Felis catus RPS23 (Small ribosomal subunit protein uS12) [M3WAB5]

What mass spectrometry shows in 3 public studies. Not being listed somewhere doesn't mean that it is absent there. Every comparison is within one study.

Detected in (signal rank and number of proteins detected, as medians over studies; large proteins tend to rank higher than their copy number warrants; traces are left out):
- connective tissue	rank 280 of 1800 (1 study)
- skeletal muscle	rank 550 of 2100 (1 study)
- oocytes	rank 1000 of 3200 (1 study)
- renal cortex	rank 1200 of 2600 (1 study)
- renal medulla	rank 1300 of 2400 (1 study)